Mus musculus Spermatogenesis-associated protein 6 (Spata6) [Q3U6K5]

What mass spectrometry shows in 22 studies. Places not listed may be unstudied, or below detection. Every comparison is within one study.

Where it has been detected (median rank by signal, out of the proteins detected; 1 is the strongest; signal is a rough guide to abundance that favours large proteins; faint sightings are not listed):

- alveolar type 2 cells  no. 1100 of 3700 (1 study)
- sperm  no. 1600 of 4200 (1 study)
- testis  no. 1800 of 5200 (5 studies, 1500 to 2300)
- glomerular endothelial cells  no. 2500 of 4000 (1 study)
- lung  no. 3100 of 5000 (5 studies, 950 to 5900)
- glomeruli  no. 4400 of 9700 (1 study)
- round spermatids  no. 4300 of 7000 (1 study)
- CD4+ T cells  no. 4400 of 7100 (1 study)
- glomerulus  no. 4800 of 7400 (2 studies, 3900 to 5600)
- kidney glomerulus  no. 5800 of 8800 (1 study)

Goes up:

- splenic follicular B cells from mice, sorted and activated in culture with anti-IgM and IL-4 for 24 h | Myc knockout vs control | 1.9× (n=3)
- EpCAM+ colonic epithelial cells sorted from distal colon of C57BL/6 mice | wild-type C. rodentium-attached cells (6 dpi) vs uninfected | 1.7× (n=3)
- sorted male germ cells from mouse testis | round spermatids vs late diplotene spermatocytes | 3× (n=3)
- sorted male germ cells from mouse testis | early pachytene vs zygotene spermatocytes | 2.4× (n=3)
- sorted male germ cells from mouse testis | early diplotene vs late pachytene spermatocytes | 1.6× (n=3)

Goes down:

- primary B cells from mouse lymph nodes | activated vs naive | quantified only in Naive (n=3)
- CD19+ B cells sorted from lymph nodes of adult C57BL/6 mice | LPS and IL-4 (24 h) vs naive | 10× (n=3)
- primary CD4+ T cells from mice transduced with an empty vector | CD3/CD28 activation for 24 h vs non-stimulated, empty vector | 1.6× (n=4)
- primary CD4+ T cells from mice transduced with an empty vector | CD3/CD28 activation for 48 h vs non-stimulated, empty vector | 1.6× (n=4)
- subcutaneous white adipose tissue of male C57BL/6J mice | cold (5 °C) vs thermoneutral (30 °C), 3 weeks | quantified only in sWAT thermoneutral (n=5)
- testis of 11-month-old male mice | human aromatase overexpression (AROM+) vs wild type | 2.4× (n=3)
- testes of adult mice | Mov10l1 conditional knockout vs littermate control | 21× (n=5)

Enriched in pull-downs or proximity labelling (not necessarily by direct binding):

- biotinylated proteins captured from hippocampal CA1 pyramidal neurons of mice | Homer1 intrabody-TurboID vs control TurboID | quantified only in Homer1-TurboID (n=4)

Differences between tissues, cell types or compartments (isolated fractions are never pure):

- Mus musculus | podocytes vs endothelial cells | 2.4× lower (n=5)